## ZEAMMB73_Zm00001d019518 – Photosystem I reaction center subunit IV A in Zea mays

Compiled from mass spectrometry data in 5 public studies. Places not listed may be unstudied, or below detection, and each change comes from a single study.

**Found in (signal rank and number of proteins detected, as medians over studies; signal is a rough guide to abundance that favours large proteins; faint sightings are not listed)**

leaf (Zea mays with Bipolaris maydis)	no. 64 of 680 (1 study)
leaf	no. 220 of 1500 (3 studies, 120 to 320)

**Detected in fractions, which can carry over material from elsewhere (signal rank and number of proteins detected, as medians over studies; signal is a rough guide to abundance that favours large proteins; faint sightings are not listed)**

leaf, depleted of abundant proteins	no. 180 of 2100 (1 study)

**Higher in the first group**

leaves of popcorn inbred line P2 (high nitrogen use efficiency) at V6 stage; low nitrogen (10% N) vs high nitrogen (100% N): 1.8x (n=3)

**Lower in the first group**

leaves of popcorn maize seedlings of the osmotic-tolerant inbred line 1824-2; PEG osmotic stress vs control in tolerant line: 4.2x (n=3)
leaves of popcorn maize seedlings of the osmotic-sensitive inbred line 1877-3; PEG osmotic stress vs control in sensitive line: 9.5x (n=3)